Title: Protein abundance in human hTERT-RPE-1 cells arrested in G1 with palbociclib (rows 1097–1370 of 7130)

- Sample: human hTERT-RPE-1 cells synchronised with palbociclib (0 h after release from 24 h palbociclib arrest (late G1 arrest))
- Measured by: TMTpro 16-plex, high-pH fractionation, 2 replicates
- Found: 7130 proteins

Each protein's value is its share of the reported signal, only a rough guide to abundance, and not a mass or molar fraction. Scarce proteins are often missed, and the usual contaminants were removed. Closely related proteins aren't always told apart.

1097. ATP8B1, Phospholipid-transporting ATPase IC	230 ppm
1098. WARS1, Tryptophan--tRNA ligase, cytoplasmic	230 ppm
1099. RB1, Retinoblastoma-associated protein	220 ppm
1100. DRG1, Developmentally-regulated GTP-binding protein 1	220 ppm
1101. SLTM, SAFB-like transcription modulator	220 ppm
1102. ME1, NADP-dependent malic enzyme	220 ppm
1103. MAP2K2, Dual specificity mitogen-activated protein kinase kinase 2	220 ppm
1104. SF3A3, Splicing factor 3A subunit 3	220 ppm
1105. RIGI, Antiviral innate immune response receptor RIG-I	220 ppm
1106. SNX6, Sorting nexin-6	220 ppm
1107. RRS1, Ribosome biogenesis regulatory protein homolog	220 ppm
1108. CTSC, Dipeptidyl peptidase 1	220 ppm
1109. ZC3H15, Zinc finger CCCH domain-containing protein 15	220 ppm
1110. USP15, Ubiquitin carboxyl-terminal hydrolase 15	220 ppm
1111. MAP2K3, Dual specificity mitogen-activated protein kinase kinase 3	220 ppm
1112. NEMF, Ribosome quality control complex subunit NEMF	220 ppm
1113. GFM1, Elongation factor G, mitochondrial	220 ppm
1114. SH3BGRL3, SH3 domain-binding glutamic acid-rich-like protein 3	220 ppm
1115. PAFAH1B2, Platelet-activating factor acetylhydrolase IB subunit alpha2	220 ppm
1116. CYCS, Cytochrome c	220 ppm
1117. PITPNB, Phosphatidylinositol transfer protein beta isoform	220 ppm
1118. H1-2, Histone H1.2	220 ppm
1119. PDHA1, Pyruvate dehydrogenase E1 component subunit alpha, somatic form, mitochondrial	220 ppm
1120. PLCG1, 1-phosphatidylinositol 4,5-bisphosphate phosphodiesterase gamma-1	220 ppm
1121. EMC1, ER membrane protein complex subunit 1	220 ppm
1122. DNAJC3, DnaJ homolog subfamily C member 3	220 ppm
1123. EDF1, Endothelial differentiation-related factor 1	220 ppm
1124. PSMB2, Proteasome subunit beta type-2	220 ppm
1125. DNAJC8, DnaJ homolog subfamily C member 8	220 ppm
1126. HMGB2, High mobility group protein B2	220 ppm
1127. BOP1, Ribosome biogenesis protein BOP1	220 ppm
1128. METAP2, Methionine aminopeptidase 2	220 ppm
1129. CCDC86, Coiled-coil domain-containing protein 86	220 ppm
1130. STAM2, Signal transducing adapter molecule 2	220 ppm
1131. SNX1, Sorting nexin-1	220 ppm
1132. WNK1, Serine/threonine-protein kinase WNK1	220 ppm
1133. PPP4R1, Serine/threonine-protein phosphatase 4 regulatory subunit 1	220 ppm
1134. HM13, Signal peptide peptidase	220 ppm
1135. MME, Neprilysin	220 ppm
1136. OGT, UDP-N-acetylglucosamine--peptide N-acetylglucosaminyltransferase 110 kDa subunit	220 ppm
1137. SART1, U4/U6.U5 tri-snRNP-associated protein 1	220 ppm
1138. P3H1, Prolyl 3-hydroxylase 1	220 ppm
1139. SNX9, Sorting nexin-9	220 ppm
1140. KIFBP, KIF-binding protein	220 ppm
1141. PNPT1, Polyribonucleotide nucleotidyltransferase 1, mitochondrial	220 ppm
1142. SPART, Spartin	220 ppm
1143. SAFB, Scaffold attachment factor B1	220 ppm
1144. LMAN1, Protein ERGIC-53	220 ppm
1145. TXNL1, Thioredoxin-like protein 1	220 ppm
1146. DHX57, Putative ATP-dependent RNA helicase DHX57	220 ppm
1147. MAP2K1, Dual specificity mitogen-activated protein kinase kinase 1	220 ppm
1148. POR, NADPH--cytochrome P450 reductase	220 ppm
1149. CPSF6, Cleavage and polyadenylation specificity factor subunit 6	220 ppm
1150. PRKAR1A, cAMP-dependent protein kinase type I-alpha regulatory subunit	220 ppm
1151. RABGAP1, Rab GTPase-activating protein 1	220 ppm
1152. MTAP, S-methyl-5'-thioadenosine phosphorylase	220 ppm
1153. RPL35A, Large ribosomal subunit protein eL33	220 ppm
1154. POP1, Ribonucleases P/MRP protein subunit POP1	220 ppm
1155. ARHGAP17, Rho GTPase-activating protein 17	220 ppm
1156. DECR1, 2,4-dienoyl-CoA reductase [(3E)-enoyl-CoA-producing], mitochondrial	220 ppm
1157. CD63, CD63 antigen	220 ppm
1158. PBRM1, Protein polybromo-1	220 ppm
1159. MTA2, Metastasis-associated protein MTA2	220 ppm
1160. AIFM1, Apoptosis-inducing factor 1, mitochondrial	220 ppm
1161. NUP107, Nuclear pore complex protein Nup107	220 ppm
1162. MOGS, Mannosyl-oligosaccharide glucosidase	220 ppm
1163. RETSAT, All-trans-retinol 13,14-reductase	220 ppm
1164. ANLN, Anillin	220 ppm
1165. PTPN12, Tyrosine-protein phosphatase non-receptor type 12	220 ppm
1166. ATRX, Transcriptional regulator ATRX	220 ppm
1167. TIMM44, Mitochondrial import inner membrane translocase subunit TIM44	220 ppm
1168. DYNC2H1, Cytoplasmic dynein 2 heavy chain 1	220 ppm
1169. TUBB3, Tubulin beta-3 chain	220 ppm
1170. PSMD9, 26S proteasome non-ATPase regulatory subunit 9	220 ppm
1171. DDAH1, N(G),N(G)-dimethylarginine dimethylaminohydrolase 1	220 ppm
1172. BCLAF1, Bcl-2-associated transcription factor 1	220 ppm
1173. NLN, Neurolysin, mitochondrial	210 ppm
1174. LUC7L3, Luc7-like protein 3	210 ppm
1175. BICD2, Protein bicaudal D homolog 2	210 ppm
1176. TBL3, Transducin beta-like protein 3	210 ppm
1177. IKBKB, Inhibitor of nuclear factor kappa-B kinase subunit beta	210 ppm
1178. SLC27A4, Long-chain fatty acid transport protein 4	210 ppm
1179. TMED9, Transmembrane emp24 domain-containing protein 9	210 ppm
1180. PPP1R7, Protein phosphatase 1 regulatory subunit 7	210 ppm
1181. PRPF6, Pre-mRNA-processing factor 6	210 ppm
1182. DIAPH3, Protein diaphanous homolog 3	210 ppm
1183. UTP15, U3 small nucleolar RNA-associated protein 15 homolog	210 ppm
1184. PNN, Pinin	210 ppm
1185. DOCK5, Dedicator of cytokinesis protein 5	210 ppm
1186. PMPCA, Mitochondrial-processing peptidase subunit alpha	210 ppm
1187. ZC3H18, Zinc finger CCCH domain-containing protein 18	210 ppm
1188. FKBP15, FK506-binding protein 15	210 ppm
1189. PEA15, Astrocytic phosphoprotein PEA-15	210 ppm
1190. ZMPSTE24, CAAX prenyl protease 1 homolog	210 ppm
1191. USP10, Ubiquitin carboxyl-terminal hydrolase 10	210 ppm
1192. HEXB, Beta-hexosaminidase subunit beta	210 ppm
1193. RBM12, RNA-binding protein 12	210 ppm
1194. PDXDC1, Pyridoxal-dependent decarboxylase domain-containing protein 1	210 ppm
1195. NUP188, Nucleoporin NUP188	210 ppm
1196. ERCC6L, DNA excision repair protein ERCC-6-like	210 ppm
1197. MAP7D1, MAP7 domain-containing protein 1	210 ppm
1198. CNP, 2',3'-cyclic-nucleotide 3'-phosphodiesterase	210 ppm
1199. PFDN6, Prefoldin subunit 6	210 ppm
1200. NOC3L, Nucleolar complex protein 3 homolog	210 ppm
1201. EXOC7, Exocyst complex component 7	210 ppm
1202. IK, Protein Red	210 ppm
1203. MANF, Mesencephalic astrocyte-derived neurotrophic factor	210 ppm
1204. CENPF, Centromere protein F	210 ppm
1205. PTPN1, Tyrosine-protein phosphatase non-receptor type 1	210 ppm
1206. CSK, Tyrosine-protein kinase CSK	210 ppm
1207. NCBP1, Nuclear cap-binding protein subunit 1	210 ppm
1208. NRP1, Neuropilin-1	210 ppm
1209. PSME2, Proteasome activator complex subunit 2	210 ppm
1210. KLC2, Kinesin light chain 2	210 ppm
1211. LAMP2, Lysosome-associated membrane glycoprotein 2	210 ppm
1212. IDH3A, Isocitrate dehydrogenase [NAD] subunit alpha, mitochondrial	210 ppm
1213. LPP, Lipoma-preferred partner	210 ppm
1214. CHCHD3, MICOS complex subunit MIC19	210 ppm
1215. NAP1L4, Nucleosome assembly protein 1-like 4	210 ppm
1216. SMARCA4, SWI/SNF-related matrix-associated actin-dependent regulator of chromatin subfamily A member 4	210 ppm
1217. ETFA, Electron transfer flavoprotein subunit alpha, mitochondrial	210 ppm
1218. EIF3J, Eukaryotic translation initiation factor 3 subunit J	210 ppm
1219. UBE3C, Ubiquitin-protein ligase E3C	210 ppm
1220. NEDD1, Protein NEDD1	210 ppm
1221. STUB1, E3 ubiquitin-protein ligase CHIP	210 ppm
1222. LIMS1, LIM and senescent cell antigen-like-containing domain protein 1	210 ppm
1223. ADSL, Adenylosuccinate lyase	210 ppm
1224. NAPA, Alpha-soluble NSF attachment protein	210 ppm
1225. TOR1AIP1, Torsin-1A-interacting protein 1	210 ppm
1226. ITPRID2, Protein ITPRID2	210 ppm
1227. METAP1, Methionine aminopeptidase 1	210 ppm
1228. DEK, Protein DEK	210 ppm
1229. SART3, Spliceosome associated factor 3, U4/U6 recycling protein	210 ppm
1230. SRI, Sorcin	210 ppm
1231. TRIP4, Activating signal cointegrator 1	210 ppm
1232. LRPAP1, Alpha-2-macroglobulin receptor-associated protein	210 ppm
1233. DDX54, ATP-dependent RNA helicase DDX54	210 ppm
1234. CDC5L, Cell division cycle 5-like protein	210 ppm
1235. STXBP1, Syntaxin-binding protein 1	200 ppm
1236. DIAPH2, Protein diaphanous homolog 2	200 ppm
1237. TWF1, Twinfilin-1	200 ppm
1238. CPSF1, Cleavage and polyadenylation specificity factor subunit 1	200 ppm
1239. CACYBP, Calcyclin-binding protein	200 ppm
1240. RAB11FIP5, Rab11 family-interacting protein 5	200 ppm
1241. MAP4K5, Mitogen-activated protein kinase kinase kinase kinase 5	200 ppm
1242. RAB1B, Ras-related protein Rab-1B	200 ppm
1243. TMEM214, Transmembrane protein 214	200 ppm
1244. PKP2, Plakophilin-2	200 ppm
1245. PDHB, Pyruvate dehydrogenase E1 component subunit beta, mitochondrial	200 ppm
1246. ADAM9, Disintegrin and metalloproteinase domain-containing protein 9	200 ppm
1247. GDI1, Rab GDP dissociation inhibitor alpha	200 ppm
1248. NIBAN1, Protein Niban 1	200 ppm
1249. LBR, Delta(14)-sterol reductase LBR	200 ppm
1250. TRIP10, Cdc42-interacting protein 4	200 ppm
1251. NOTCH2, Neurogenic locus notch homolog protein 2	200 ppm
1252. SOD1, Superoxide dismutase [Cu-Zn]	200 ppm
1253. DLD, Dihydrolipoyl dehydrogenase, mitochondrial	200 ppm
1254. KIDINS220, Kinase D-interacting substrate of 220 kDa	200 ppm
1255. FLOT2, Flotillin-2	200 ppm
1256. CHORDC1, Cysteine and histidine-rich domain-containing protein 1	200 ppm
1257. SLFN5, Schlafen family member 5	200 ppm
1258. BZW2, eIF5-mimic protein 1	200 ppm
1259. EXOC2, Exocyst complex component 2	200 ppm
1260. SERPINE1, Plasminogen activator inhibitor 1	200 ppm
1261. GET3, ATPase GET3	200 ppm
1262. CAMK2D, Calcium/calmodulin-dependent protein kinase type II subunit delta	200 ppm
1263. DBI, Acyl-CoA-binding protein	200 ppm
1264. DTYMK, Thymidylate kinase	200 ppm
1265. ARPC1A, Actin-related protein 2/3 complex subunit 1A	200 ppm
1266. SUPT5H, Transcription elongation factor SPT5	200 ppm
1267. PSMA1, Proteasome subunit alpha type-1	200 ppm
1268. DPP9, Dipeptidyl peptidase 9	200 ppm
1269. BLVRA, Biliverdin reductase A	200 ppm
1270. RTF1, RNA polymerase-associated protein RTF1 homolog	200 ppm
1271. NMD3, 60S ribosomal export protein NMD3	200 ppm
1272. COTL1, Coactosin-like protein	200 ppm
1273. NPC2, NPC intracellular cholesterol transporter 2	200 ppm
1274. RFC1, Replication factor C subunit 1	200 ppm
1275. NOP58, Nucleolar protein 58	200 ppm
1276. ALDH1A3, Retinaldehyde dehydrogenase 3	200 ppm
1277. YME1L1, ATP-dependent zinc metalloprotease YME1L1	200 ppm
1278. GSTM3, Glutathione S-transferase Mu 3	200 ppm
1279. CORO1B, Coronin-1B	200 ppm
1280. ARFGEF1, Brefeldin A-inhibited guanine nucleotide-exchange protein 1	200 ppm
1281. MOV10, Helicase MOV-10	200 ppm
1282. ERP44, Endoplasmic reticulum resident protein 44	200 ppm
1283. NAA25, N-alpha-acetyltransferase 25, NatB auxiliary subunit	200 ppm
1284. SDF4, 45 kDa calcium-binding protein	200 ppm
1285. DOP1B, Protein DOP1B	200 ppm
1286. PPP3R1, Calcineurin subunit B type 1	200 ppm
1287. SSRP1, FACT complex subunit SSRP1	200 ppm
1288. GNAI2, Guanine nucleotide-binding protein G(i) subunit alpha-2	200 ppm
1289. SNRPD2, Small nuclear ribonucleoprotein Sm D2	200 ppm
1290. PHF3, PHD finger protein 3	200 ppm
1291. CAP2, Adenylyl cyclase-associated protein 2	200 ppm
1292. MESD, LRP chaperone MESD	200 ppm
1293. INPPL1, Phosphatidylinositol 3,4,5-trisphosphate 5-phosphatase 2	200 ppm
1294. PCMT1, Protein-L-isoaspartate(D-aspartate) O-methyltransferase	200 ppm
1295. RABGGTA, Geranylgeranyl transferase type-2 subunit alpha	200 ppm
1296. SAFB2, Scaffold attachment factor B2	200 ppm
1297. LMAN2, Vesicular integral-membrane protein VIP36	200 ppm
1298. ACAT2, Acetyl-CoA acetyltransferase, cytosolic	200 ppm
1299. NAA50, N-alpha-acetyltransferase 50	200 ppm
1300. U2AF2, Splicing factor U2AF 65 kDa subunit	200 ppm
1301. EBNA1BP2, Probable rRNA-processing protein EBP2	200 ppm
1302. UBA3, NEDD8-activating enzyme E1 catalytic subunit	200 ppm
1303. APMAP, Adipocyte plasma membrane-associated protein	200 ppm
1304. PAWR, PRKC apoptosis WT1 regulator protein	200 ppm
1305. ZW10, Centromere/kinetochore protein zw10 homolog	200 ppm
1306. TLN2, Talin-2	200 ppm
1307. CCN2, CCN family member 2	200 ppm
1308. TMPO, Lamina-associated polypeptide 2, isoform alpha	200 ppm
1309. GOLIM4, Golgi integral membrane protein 4	200 ppm
1310. NF1, Neurofibromin	200 ppm
1311. GTF3C1, General transcription factor 3C polypeptide 1	200 ppm
1312. SCARB2, Lysosome membrane protein 2	200 ppm
1313. RPL35, Large ribosomal subunit protein uL29	200 ppm
1314. CCDC6, Coiled-coil domain-containing protein 6	200 ppm
1315. TMX3, Protein disulfide-isomerase TMX3	200 ppm
1316. UPF2, Regulator of nonsense transcripts 2	200 ppm
1317. PIN1, Peptidyl-prolyl cis-trans isomerase NIMA-interacting 1	200 ppm
1318. ASAP1, Arf-GAP with SH3 domain, ANK repeat and PH domain-containing protein 1	200 ppm
1319. ABR, Active breakpoint cluster region-related protein	190 ppm
1320. FKBP9, Peptidyl-prolyl cis-trans isomerase FKBP9	190 ppm
1321. RAB10, Ras-related protein Rab-10	190 ppm
1322. KDM3B, Lysine-specific demethylase 3B	190 ppm
1323. BCAR3, Breast cancer anti-estrogen resistance protein 3	190 ppm
1324. ME2, NAD-dependent malic enzyme, mitochondrial	190 ppm
1325. ERO1A, ERO1-like protein alpha	190 ppm
1326. RBBP6, E3 ubiquitin-protein ligase RBBP6	190 ppm
1327. PPP1R13L, RelA-associated inhibitor	190 ppm
1328. H1-10, Histone H1.10	190 ppm
1329. STAT2, Signal transducer and activator of transcription 2	190 ppm
1330. EXOC5, Exocyst complex component 5	190 ppm
1331. UBE2N, Ubiquitin-conjugating enzyme E2 N	190 ppm
1332. S100A13, Protein S100-A13	190 ppm
1333. CUTA, Protein CutA	190 ppm
1334. CD59, CD59 glycoprotein	190 ppm
1335. CRYZ, Quinone oxidoreductase	190 ppm
1336. BSG, Basigin	190 ppm
1337. ATP13A1, Endoplasmic reticulum transmembrane helix translocase	190 ppm
1338. PFKL, ATP-dependent 6-phosphofructokinase, liver type	190 ppm
1339. FDPS, Farnesyl pyrophosphate synthase	190 ppm
1340. AIMP2, Aminoacyl tRNA synthase complex-interacting multifunctional protein 2	190 ppm
1341. HSD17B12, Very-long-chain 3-oxoacyl-CoA reductase	190 ppm
1342. DNAAF5, Dynein axonemal assembly factor 5	190 ppm
1343. PFDN5, Prefoldin subunit 5	190 ppm
1344. TACC1, Transforming acidic coiled-coil-containing protein 1	190 ppm
1345. CSTF3, Cleavage stimulation factor subunit 3	190 ppm
1346. ETFB, Electron transfer flavoprotein subunit beta	190 ppm
1347. OSBPL8, Oxysterol-binding protein-related protein 8	190 ppm
1348. VPS35L, VPS35 endosomal protein-sorting factor-like	190 ppm
1349. LARP4, La-related protein 4	190 ppm
1350. BUB3, Mitotic checkpoint protein BUB3	190 ppm
1351. PPP1R10, Serine/threonine-protein phosphatase 1 regulatory subunit 10	190 ppm
1352. MRE11, Double-strand break repair protein MRE11	190 ppm
1353. TTLL12, Tubulin--tyrosine ligase-like protein 12	190 ppm
1354. RRP1B, Ribosomal RNA processing protein 1 homolog B	190 ppm
1355. URB1, Nucleolar pre-ribosomal-associated protein 1	190 ppm
1356. POTEJ, POTE ankyrin domain family member J	190 ppm
1357. SAMHD1, Deoxynucleoside triphosphate triphosphohydrolase SAMHD1	190 ppm
1358. SMTN, Smoothelin	190 ppm
1359. CHAMP1, Chromosome alignment-maintaining phosphoprotein 1	190 ppm
1360. RPL31, Large ribosomal subunit protein eL31	190 ppm
1361. BAG2, BAG family molecular chaperone regulator 2	190 ppm
1362. PACSIN2, Protein kinase C and casein kinase substrate in neurons protein 2	190 ppm
1363. VAC14, Protein VAC14 homolog	190 ppm
1364. ADNP, Activity-dependent neuroprotector homeobox protein	190 ppm
1365. NUCKS1, Nuclear ubiquitous casein and cyclin-dependent kinase substrate 1	190 ppm
1366. RABEP1, Rab GTPase-binding effector protein 1	190 ppm
1367. GBP1, Guanylate-binding protein 1	190 ppm
1368. EHBP1L1, EH domain-binding protein 1-like protein 1	190 ppm
1369. GSS, Glutathione synthetase	190 ppm
1370. RPL36, Large ribosomal subunit protein eL36	190 ppm